## lgt (Phosphatidylglycerol--prolipoprotein diacylglyceryl transferase) in Burkholderia cenocepacia

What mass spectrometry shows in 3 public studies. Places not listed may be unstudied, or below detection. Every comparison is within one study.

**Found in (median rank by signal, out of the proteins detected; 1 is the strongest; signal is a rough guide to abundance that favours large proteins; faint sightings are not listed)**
  cultured cells | #1100 of 2200 (2 studies, 430 to 1800)

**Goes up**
  pglL deletion vs wild type, in Burkholderia cenocepacia K56-2 cells: 2.8x (n=4)
  fliF deletion vs wild type, in Burkholderia cenocepacia K56-2 cells: 3.1x (n=4)